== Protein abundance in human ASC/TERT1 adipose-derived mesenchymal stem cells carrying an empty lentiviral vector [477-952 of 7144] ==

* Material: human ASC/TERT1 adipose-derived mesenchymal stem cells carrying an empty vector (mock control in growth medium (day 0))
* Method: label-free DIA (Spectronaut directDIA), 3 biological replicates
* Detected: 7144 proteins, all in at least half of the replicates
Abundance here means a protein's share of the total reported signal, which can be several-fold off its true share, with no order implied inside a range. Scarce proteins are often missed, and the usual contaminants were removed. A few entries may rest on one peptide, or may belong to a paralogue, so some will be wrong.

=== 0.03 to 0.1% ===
gene name	name
ALCAM	CD166 antigen
APRT	Adenine phosphoribosyltransferase
ARPC2	Actin-related protein 2/3 complex subunit 2
ATP5PD	ATP synthase peripheral stalk subunit d, mitochondrial
B2M	Beta-2-microglobulin
CAMK2D	Calcium/calmodulin-dependent protein kinase type II subunit delta
CCT5	T-complex protein 1 subunit epsilon
CD44	CD44 antigen
CYCS	Cytochrome c
DHX9	ATP-dependent RNA helicase A
ECH1	Delta(3,5)-Delta(2,4)-dienoyl-CoA isomerase, mitochondrial
ERP29	Endoplasmic reticulum resident protein 29
GNAI2	Guanine nucleotide-binding protein G(i) subunit alpha-2
HADH	Hydroxyacyl-coenzyme A dehydrogenase, mitochondrial
HNRNPH3	Heterogeneous nuclear ribonucleoprotein H3
IDH2	Isocitrate dehydrogenase [NADP], mitochondrial
IQGAP3	Ras GTPase-activating-like protein IQGAP3
LRP1	Prolow-density lipoprotein receptor-related protein 1
LRRC59	Leucine-rich repeat-containing protein 59
LTA4H	Leukotriene A-4 hydrolase
NSUN7	Putative methyltransferase NSUN7
NUDC	Nuclear migration protein nudC
PCMT1	Protein-L-isoaspartate(D-aspartate) O-methyltransferase
PGM3	Phosphoacetylglucosamine mutase
PLOD1	Procollagen-lysine,2-oxoglutarate 5-dioxygenase 1
PLOD3	Multifunctional procollagen lysine hydroxylase and glycosyltransferase LH3
PSMA1	Proteasome subunit alpha type-1
RARS1	Arginine--tRNA ligase, cytoplasmic
RNPEP	Aminopeptidase B
RPL32	Large ribosomal subunit protein eL32
RPL35	Large ribosomal subunit protein uL29
RTCB	RNA-splicing ligase RtcB homolog
SLC25A24	Mitochondrial adenyl nucleotide antiporter SLC25A24
SLC25A6	ADP/ATP translocase 3
SNX3	Sorting nexin-3
SPTAN1	Spectrin alpha chain, non-erythrocytic 1
TEF	Thyrotroph embryonic factor
TFRC	Transferrin receptor protein 1
TPT1	Translationally-controlled tumor protein
TRIM28	Transcription intermediary factor 1-beta
UBE2M	NEDD8-conjugating enzyme Ubc12
UPF2	Regulator of nonsense transcripts 2
UTRN	Utrophin
VAT1	Synaptic vesicle membrane protein VAT-1 homolog

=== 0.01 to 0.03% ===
gene	protein name
ABCF1	ATP-binding cassette sub-family F member 1
ACAA2	3-ketoacyl-CoA thiolase, mitochondrial
ACBD3	Golgi resident protein GCP60
ACO2	Aconitate hydratase, mitochondrial
ACOT7	Cytosolic acyl coenzyme A thioester hydrolase
ACP1	Low molecular weight phosphotyrosine protein phosphatase
ACTA2	Actin, aortic smooth muscle
ACTR1A	Alpha-centractin
ADAM9	Disintegrin and metalloproteinase domain-containing protein 9
AHSA1	Activator of 90 kDa heat shock protein ATPase homolog 1
AIMP1	Aminoacyl tRNA synthase complex-interacting multifunctional protein 1
AK1	Adenylate kinase isoenzyme 1
AK5	Adenylate kinase isoenzyme 5
AKAP12	A-kinase anchor protein 12
AKR1A1	Aldo-keto reductase family 1 member A1
AKR1B1	Aldo-keto reductase family 1 member B1
ALDH1B1	Aldehyde dehydrogenase X, mitochondrial
ALDH1L2	Mitochondrial 10-formyltetrahydrofolate dehydrogenase
ALDH2	Aldehyde dehydrogenase, mitochondrial
ALDH6A1	Methylmalonate-semialdehyde/malonate-semialdehyde dehydrogenase [acylating], mitochondrial
AMPD2	AMP deaminase 2
ANP32B	Acidic leucine-rich nuclear phosphoprotein 32 family member B
ANXA7	Annexin A7
AP2A1	AP-2 complex subunit alpha-1
AP2A2	AP-2 complex subunit alpha-2
AP2B1	AP-2 complex subunit beta
AP2M1	AP-2 complex subunit mu
AP3B1	AP-3 complex subunit beta-1
APEH	Acylamino-acid-releasing enzyme
APEX1	DNA repair nuclease/redox regulator APEX1
API5	Apoptosis inhibitor 5
ARF4	ADP-ribosylation factor 4
ARHGAP1	Rho GTPase-activating protein 1
ARL3	ADP-ribosylation factor-like protein 3
ARPC5L	Actin-related protein 2/3 complex subunit 5-like protein
ASNS	Asparagine synthetase [glutamine-hydrolyzing]
ATP2A2	Sarcoplasmic/endoplasmic reticulum calcium ATPase 2
ATP5F1C	ATP synthase F(1) complex subunit gamma, mitochondrial
ATP5IF1	ATPase inhibitor, mitochondrial
ATP5PB	ATP synthase peripheral stalk subunit b, mitochondrial
ATP6V0D1	V-type proton ATPase subunit d 1
ATP6V1B2	V-type proton ATPase subunit B, brain isoform
BASP1	Brain acid soluble protein 1
BCAT1	Branched-chain-amino-acid aminotransferase, cytosolic
BLVRB	Flavin reductase (NADPH)
BRCC3	Lys-63-specific deubiquitinase BRCC36
BSG	Basigin
BTF3L4	Transcription factor BTF3 homolog 4
BZW1	eIF5-mimic protein 2
C1QBP	Complement component 1 Q subcomponent-binding protein, mitochondrial
CACNG6	Voltage-dependent calcium channel gamma-6 subunit
CAD	Multifunctional protein CAD
CAND1	Cullin-associated NEDD8-dissociated protein 1
CAPG	Macrophage-capping protein
CAPRIN1	Caprin-1
CARHSP1	Calcium-regulated heat-stable protein 1
CAT	Catalase
CATSPER2	Cation channel sperm-associated protein 2
CAVIN3	Caveolae-associated protein 3
CCAR2	Cell cycle and apoptosis regulator protein 2
CD151	CD151 antigen
CDC27	Cell division cycle protein 27 homolog
CDC42	Cell division control protein 42 homolog
CDV3	Protein CDV3 homolog
CHCHD2	Coiled-coil-helix-coiled-coil-helix domain-containing protein 2
CHCHD3	MICOS complex subunit MIC19
CHMP4B	Charged multivesicular body protein 4b
CLTA	Clathrin light chain A
CLTB	Clathrin light chain B
CMPK1	UMP-CMP kinase
CNBP	CCHC-type zinc finger nucleic acid binding protein
CNDP2	Cytosolic non-specific dipeptidase
CNRIP1	CB1 cannabinoid receptor-interacting protein 1
COL8A1	Collagen alpha-1(VIII) chain
COPB1	Coatomer subunit beta
COPE	Coatomer subunit epsilon
COPS4	COP9 signalosome complex subunit 4
COPZ1	Coatomer subunit zeta-1
COX4I1	Cytochrome c oxidase subunit 4 isoform 1, mitochondrial
COX6C	Cytochrome c oxidase subunit 6C
COX7C	Cytochrome c oxidase subunit 7C, mitochondrial
CRKL	Crk-like protein
CRYBG3	Very large A-kinase anchor protein
CSE1L	Exportin-2
CSRP1	Cysteine and glycine-rich protein 1
CTNND1	Catenin delta-1
CTSZ	Cathepsin Z
CWF19L1	CWF19-like protein 1
CYB5R3	NADH-cytochrome b5 reductase 3
CYC1	Cytochrome c1, heme protein, mitochondrial
CZIB	CXXC motif containing zinc binding protein
DARS1	Aspartate--tRNA ligase, cytoplasmic
DAZAP1	DAZ-associated protein 1
DBN1	Drebrin
DBNL	Drebrin-like protein
DCTN2	Dynactin subunit 2
DDT	D-dopachrome decarboxylase
DDX17	Probable ATP-dependent RNA helicase DDX17
DDX19B	ATP-dependent RNA helicase DDX19B
DDX3X	ATP-dependent RNA helicase DDX3X
DDX6	Probable ATP-dependent RNA helicase DDX6
DEK	Protein DEK
DLAT	Dihydrolipoyllysine-residue acetyltransferase component of pyruvate dehydrogenase complex, mitochondrial
DNM1L	Dynamin-1-like protein
DNM2	Dynamin-2
DPP4	Dipeptidyl peptidase 4
DSTN	Destrin
DYNC1LI2	Cytoplasmic dynein 1 light intermediate chain 2
DYNLRB1	Dynein light chain roadblock-type 1
EEF1E1	Eukaryotic translation elongation factor 1 epsilon-1
EFHD2	EF-hand domain-containing protein D2
EFTUD2	116 kDa U5 small nuclear ribonucleoprotein component
EIF2S2	Eukaryotic translation initiation factor 2 subunit 2
EIF2S3	Eukaryotic translation initiation factor 2 subunit 3
EIF3A	Eukaryotic translation initiation factor 3 subunit A
EIF3D	Eukaryotic translation initiation factor 3 subunit D
EIF3E	Eukaryotic translation initiation factor 3 subunit E
EIF3G	Eukaryotic translation initiation factor 3 subunit G
EIF3H	Eukaryotic translation initiation factor 3 subunit H
EIF3I	Eukaryotic translation initiation factor 3 subunit I
EIF3K	Eukaryotic translation initiation factor 3 subunit K
EIF3L	Eukaryotic translation initiation factor 3 subunit L
EIF4A3	Eukaryotic initiation factor 4A-III
EIF4E	Eukaryotic translation initiation factor 4E
EIF4EBP1	Eukaryotic translation initiation factor 4E-binding protein 1
EIF4G2	Eukaryotic translation initiation factor 4 gamma 2
EIF5	Eukaryotic translation initiation factor 5
EIF6	Eukaryotic translation initiation factor 6
ELAVL1	ELAV-like protein 1
ELOC	Elongin-C
EMD	Emerin
ENPP1	Ectonucleotide pyrophosphatase/phosphodiesterase family member 1
EPB41L2	Band 4.1-like protein 2
EPRS1	Bifunctional glutamate/proline--tRNA ligase
ERAP1	Endoplasmic reticulum aminopeptidase 1
ERGIC1	Endoplasmic reticulum-Golgi intermediate compartment protein 1
ERP44	Endoplasmic reticulum resident protein 44
ETHE1	Persulfide dioxygenase ETHE1, mitochondrial
EWSR1	RNA-binding protein EWS
EZR	Ezrin
FARSB	Phenylalanine--tRNA ligase beta subunit
FAU	Ubiquitin-like FUBI-ribosomal protein eS30 fusion protein
FBL	rRNA 2'-O-methyltransferase fibrillarin
FBLL1	RNA 2'-O-methyltransferase FBLL1
FDPS	Farnesyl pyrophosphate synthase
FERMT2	Fermitin family homolog 2
FH	Fumarate hydratase, mitochondrial
FHL2	Four and a half LIM domains protein 2
FKBP3	Peptidyl-prolyl cis-trans isomerase FKBP3
FKBP7	Peptidyl-prolyl cis-trans isomerase FKBP7
FUBP3	Far upstream element-binding protein 3
FUS	RNA-binding protein FUS
GAA	Lysosomal alpha-glucosidase
GALNT2	Polypeptide N-acetylgalactosaminyltransferase 2
GART	Trifunctional purine biosynthetic protein adenosine-3
GBA1	Lysosomal acid glucosylceramidase
GCAT	2-amino-3-ketobutyrate coenzyme A ligase, mitochondrial
GCN1	Stalled ribosome sensor GCN1
GDI1	Rab GDP dissociation inhibitor alpha
GET3	ATPase GET3
GGH	Gamma-glutamyl hydrolase
GLB1	Beta-galactosidase
GLG1	Golgi apparatus protein 1
GLRX	Glutaredoxin-1
GLRX3	Glutaredoxin-3
GMPPB	Mannose-1-phosphate guanylyltransferase catalytic subunit beta
GNA11	Guanine nucleotide-binding protein subunit alpha-11
GNB1	Guanine nucleotide-binding protein G(I)/G(S)/G(T) subunit beta-1
GNPDA1	Glucosamine-6-phosphate deaminase 1
GNS	N-acetylglucosamine-6-sulfatase
GPX4	Phospholipid hydroperoxide glutathione peroxidase GPX4
GRPEL1	GrpE protein homolog 1, mitochondrial
GSPT1	Eukaryotic peptide chain release factor GTP-binding subunit ERF3A
GSS	Glutathione synthetase
GSTM3	Glutathione S-transferase Mu 3
H2AC4/H2AC25	Histone H2A type 1-B/E
H2AX	Histone H2AX
HARS1	Histidine--tRNA ligase, cytoplasmic
HEXA	Beta-hexosaminidase subunit alpha
HK1	Hexokinase-1
HLA-B	HLA class I histocompatibility antigen, B alpha chain
HMGA2	High mobility group protein HMGI-C
HMGB2	High mobility group protein B2
HNRNPDL	Heterogeneous nuclear ribonucleoprotein D-like
HNRNPF	Heterogeneous nuclear ribonucleoprotein F
HNRNPUL1	Heterogeneous nuclear ribonucleoprotein U-like protein 1
HNRNPUL2	Heterogeneous nuclear ribonucleoprotein U-like protein 2
HP1BP3	Heterochromatin protein 1-binding protein 3
HPRT1	Hypoxanthine-guanine phosphoribosyltransferase
HSD17B4	Peroxisomal multifunctional enzyme type 2
HSPA2	Heat shock-related 70 kDa protein 2
HYOU1	Hypoxia up-regulated protein 1
IARS2	Isoleucine--tRNA ligase, mitochondrial
IDH3A	Isocitrate dehydrogenase [NAD] subunit alpha, mitochondrial
IFI16	Gamma-interferon-inducible protein 16
IKBIP	Inhibitor of nuclear factor kappa-B kinase-interacting protein
ILF2	Interleukin enhancer-binding factor 2
ILK	Scaffold protein ILK
IMMT	MICOS complex subunit MIC60
IMPA1	Inositol monophosphatase 1
IMPDH1	Inosine-5'-monophosphate dehydrogenase 1
IPO7	Importin-7
ITGA5	Integrin alpha-5
ITGAV	Integrin alpha-V
KARS1	Lysine--tRNA ligase
KYAT3	Kynurenine--oxoglutarate transaminase 3
LANCL1	Glutathione S-transferase LANCL1
LAP3	Cytosol aminopeptidase
LARS1	Leucine--tRNA ligase, cytoplasmic
LIMA1	LIM domain and actin-binding protein 1
LIMS1	LIM and senescent cell antigen-like-containing domain protein 1
LMCD1	LIM and cysteine-rich domains protein 1
LONP1	Lon protease homolog, mitochondrial
LRPPRC	Leucine-rich PPR motif-containing protein, mitochondrial
LRRC47	Leucine-rich repeat-containing protein 47
LSM3	U6 snRNA-associated Sm-like protein LSm3
LUC7L2	Putative RNA-binding protein Luc7-like 2
LYPLA1	Acyl-protein thioesterase 1
MACROH2A1	Core histone macro-H2A.1
MAK16	Protein MAK16 homolog
MAP1A	Microtubule-associated protein 1A
MAPRE1	Microtubule-associated protein RP/EB family member 1
MAT2B	Methionine adenosyltransferase 2 subunit beta
MATR3	Matrin-3
MBNL1	Muscleblind-like protein 1
MCM7	DNA replication licensing factor MCM7
MESD	LRP chaperone MESD
MGST1	Microsomal glutathione S-transferase 1
MPI	Mannose-6-phosphate isomerase
MRPL12	Large ribosomal subunit protein bL12m
MT1F	Metallothionein-1F
MTDH	Protein LYRIC
MTPN	Myotrophin
MYO1B	Unconventional myosin-Ib
NAA15	N-alpha-acetyltransferase 15, NatA auxiliary subunit
NAGK	N-acetyl-D-glucosamine kinase
NAMPT	Nicotinamide phosphoribosyltransferase
NANS	N-acetylneuraminate-9-phosphate synthase
NAP1L1	Nucleosome assembly protein 1-like 1
NAP1L4	Nucleosome assembly protein 1-like 4
NAPA	Alpha-soluble NSF attachment protein
NARS1	Asparagine--tRNA ligase, cytoplasmic
NASP	Nuclear autoantigenic sperm protein
NDRG1	Protein NDRG1
NDUFA4	Cytochrome c oxidase subunit NDUFA4
NEDD8	Ubiquitin-like protein NEDD8
NENF	Neudesin
NIBAN2	Protein Niban 2
NNMT	Nicotinamide N-methyltransferase
NOP58	Nucleolar protein 58
NPEPPS	Puromycin-sensitive aminopeptidase
NRAS	GTPase NRas
NSF	Vesicle-fusing ATPase
NSFL1C	NSFL1 cofactor p47
NUCB1	Nucleobindin-1
NUCKS1	Nuclear ubiquitous casein and cyclin-dependent kinase substrate 1
NUP93	Nuclear pore complex protein Nup93
OTUB1	Ubiquitin thioesterase OTUB1
OXCT1	Succinyl-CoA:3-ketoacid coenzyme A transferase 1, mitochondrial
P3H1	Prolyl 3-hydroxylase 1
PABPN1	Polyadenylate-binding protein 2
PACSIN2	Protein kinase C and casein kinase substrate in neurons protein 2
PAK2	Serine/threonine-protein kinase PAK 2
PARP1	Poly [ADP-ribose] polymerase 1
PCBP3	Poly(rC)-binding protein 3
PCNA	Proliferating cell nuclear antigen
PDAP1	28 kDa heat- and acid-stable phosphoprotein
PDCD5	Programmed cell death protein 5
PDHA1	Pyruvate dehydrogenase E1 component subunit alpha, somatic form, mitochondrial
PDHB	Pyruvate dehydrogenase E1 component subunit beta, mitochondrial
PDIA5	Protein disulfide-isomerase A5
PDLIM4	PDZ and LIM domain protein 4
PDXK	Pyridoxal kinase
PEPD	Xaa-Pro dipeptidase
PFDN1	Prefoldin subunit 1
PFKL	ATP-dependent 6-phosphofructokinase, liver type
PFKM	ATP-dependent 6-phosphofructokinase, muscle type
PGM2	Phosphopentomutase
PGRMC1	Membrane-associated progesterone receptor component 1
PITPNB	Phosphatidylinositol transfer protein beta isoform
PLBD2	Putative phospholipase B-like 2
PLS1	Plastin-1
PML	Protein PML
PPA1	Inorganic pyrophosphatase
PPME1	Protein phosphatase methylesterase 1
PPP1R12A	Protein phosphatase 1 regulatory subunit 12A
PPP2CB	Serine/threonine-protein phosphatase 2A catalytic subunit beta isoform
PPP2R2A	Serine/threonine-protein phosphatase 2A 55 kDa regulatory subunit B alpha isoform
PPP5C	Serine/threonine-protein phosphatase 5
PRDX2	Peroxiredoxin-2
PREP	Prolyl endopeptidase
PRKAR1A	cAMP-dependent protein kinase type I-alpha regulatory subunit
PRMT1	Protein arginine N-methyltransferase 1
PRPF19	Pre-mRNA-processing factor 19
PRPF8	Pre-mRNA-processing-splicing factor 8
PSMA2	Proteasome subunit alpha type-2
PSMA3	Proteasome subunit alpha type-3
PSMC3	26S proteasome regulatory subunit 6A
PSMC4	26S proteasome regulatory subunit 6B
PSMC5	26S proteasome regulatory subunit 8
PSMC6	26S proteasome regulatory subunit 10B
PSMD14	26S proteasome non-ATPase regulatory subunit 14
PSMD2	26S proteasome non-ATPase regulatory subunit 2
PSMD3	26S proteasome non-ATPase regulatory subunit 3
PSMD6	26S proteasome non-ATPase regulatory subunit 6
PSMD7	26S proteasome non-ATPase regulatory subunit 7
PSMD8	26S proteasome non-ATPase regulatory subunit 8
PSME2	Proteasome activator complex subunit 2
PSPC1	Paraspeckle component 1
PTGR1	Prostaglandin reductase 1
PTK7	Inactive tyrosine-protein kinase 7
PUF60	Poly(U)-binding-splicing factor PUF60
PYCR1	Pyrroline-5-carboxylate reductase 1, mitochondrial
PYGL	Glycogen phosphorylase, liver form
QDPR	Dihydropteridine reductase
QKI	KH domain-containing RNA-binding protein QKI
RAB14	Ras-related protein Rab-14
RAB1A	Ras-related protein Rab-1A
RAB2B	Ras-related protein Rab-2B
RAB6A	Ras-related protein Rab-6A
RAB9A	Ras-related protein Rab-9A
RAD23A	UV excision repair protein RAD23 homolog A
RANBP2	E3 SUMO-protein ligase RanBP2
RBBP4	Histone-binding protein RBBP4
RCC2	Protein RCC2
RCN2	Reticulocalbin-2
RECQL	ATP-dependent DNA helicase Q1
RIDA	2-iminobutanoate/2-iminopropanoate deaminase
RNPS1	RNA-binding protein with serine-rich domain 1
RO60	RNA-binding protein RO60
RPL13A	Large ribosomal subunit protein uL13
RPL19	Large ribosomal subunit protein eL19
RPL23A	Large ribosomal subunit protein uL23
RPL24	Large ribosomal subunit protein eL24
RPL27	Large ribosomal subunit protein eL27
RPL29	Large ribosomal subunit protein eL29
RPL31	Large ribosomal subunit protein eL31
RPL36A	Large ribosomal subunit protein eL42
RPL37	Large ribosomal subunit protein eL37
RPL38	Large ribosomal subunit protein eL38
RPL39/RPL39P5	Large ribosomal subunit protein eL39
RPS14	Small ribosomal subunit protein uS11
RPS27L	Ribosomal protein eS27-like
RPS7	Small ribosomal subunit protein eS7
RRAS2	Ras-related protein R-Ras2
RSL1D1	Ribosomal L1 domain-containing protein 1
RSU1	Ras suppressor protein 1
RTN4	Reticulon-4
S100A16	Protein S100-A16
S100A4	Protein S100-A4
SAFB2	Scaffold attachment factor B2
SARNP	SAP domain-containing ribonucleoprotein
SCARB2	Lysosome membrane protein 2
SCP2	Sterol carrier protein 2
SDCBP	Syntenin-1
SEC22B	Vesicle-trafficking protein SEC22b
SEC24D	Protein transport protein Sec24D
SEC61B	Protein transport protein Sec61 subunit beta
SEPTIN7	Septin-7
SERBP1	SERPINE1 mRNA-binding protein 1
SF3B1	Splicing factor 3B subunit 1
SF3B2	Splicing factor 3B subunit 2
SF3B3	Splicing factor 3B subunit 3
SFXN3	Sideroflexin-3
SGTA	Small glutamine-rich tetratricopeptide repeat-containing protein alpha
SH3BGRL	Adapter SH3BGRL
SH3GL1	Endophilin-A2
SKP1	S-phase kinase-associated protein 1
SLC25A3	Solute carrier family 25 member 3
SLC25A4	ADP/ATP translocase 1
SLC25A5	ADP/ATP translocase 2
SNRNP200	U5 small nuclear ribonucleoprotein 200 kDa helicase
SNRPA1	U2 small nuclear ribonucleoprotein A'
SNRPD3	Small nuclear ribonucleoprotein Sm D3
SNTB2	Beta-2-syntrophin
SNX1	Sorting nexin-1
SNX6	Sorting nexin-6
SP100	Nuclear autoantigen Sp-100
SPAG9	C-Jun-amino-terminal kinase-interacting protein 4
SPTBN1	Spectrin beta chain, non-erythrocytic 1
SRI	Sorcin
SRP14	Signal recognition particle 14 kDa protein
SRRM2	Serine/arginine repetitive matrix protein 2
SRSF1	Serine/arginine-rich splicing factor 1
SRSF2	Serine/arginine-rich splicing factor 2
SRSF7	Serine/arginine-rich splicing factor 7
ST13	Hsc70-interacting protein
STARD13	StAR-related lipid transfer protein 13
STAT1	Signal transducer and activator of transcription 1-alpha/beta
STOML2	Stomatin-like protein 2, mitochondrial
SUCLG2	Succinate--CoA ligase [GDP-forming] subunit beta, mitochondrial
SUMO1	Small ubiquitin-related modifier 1
SWAP70	Switch-associated protein 70
TARDBP	TAR DNA-binding protein 43
TARS1	Threonine--tRNA ligase 1, cytoplasmic
TBCB	Tubulin-folding cofactor B
TBL2	Transducin beta-like protein 2
THBS1	Thrombospondin-1
THRAP3	Thyroid hormone receptor-associated protein 3
THY1	Thy-1 membrane glycoprotein
TIMM9	Mitochondrial import inner membrane translocase subunit Tim9
TMED5	Transmembrane emp24 domain-containing protein 5
TMED9	Transmembrane emp24 domain-containing protein 9
TMEM119	Transmembrane protein 119
TMOD3	Tropomodulin-3
TMPO	Lamina-associated polypeptide 2, isoforms beta/gamma
TNKS1BP1	182 kDa tankyrase-1-binding protein
TNPO1	Transportin-1
TPM1	Tropomyosin alpha-1 chain
TPR	Nucleoprotein TPR
TUBA1C	Tubulin alpha-1C chain
TXNDC12	Thioredoxin domain-containing protein 12
TXNDC17	Thioredoxin domain-containing protein 17
TXNRD1	Thioredoxin reductase 1, cytoplasmic
U2AF1	Splicing factor U2AF 35 kDa subunit
UBE2D3	Ubiquitin-conjugating enzyme E2 D3
UBE2I	SUMO-conjugating enzyme UBC9
UBQLN1	Ubiquilin-1
UFM1	Ubiquitin-fold modifier 1
UGGT1	UDP-glucose:glycoprotein glucosyltransferase 1
UQCRC1	Cytochrome b-c1 complex subunit 1, mitochondrial
UQCRH	Cytochrome b-c1 complex subunit 6, mitochondrial
VARS1	Valine--tRNA ligase
VDAC3	Non-selective voltage-gated ion channel VDAC3
VPS26A	Vacuolar protein sorting-associated protein 26A
VPS35	Vacuolar protein sorting-associated protein 35
WARS1	Tryptophan--tRNA ligase, cytoplasmic
XPNPEP1	Xaa-Pro aminopeptidase 1
XPO1	Exportin-1
YBX1	Y-box-binding protein 1
YES1	Tyrosine-protein kinase Yes
YWHAH	14-3-3 protein eta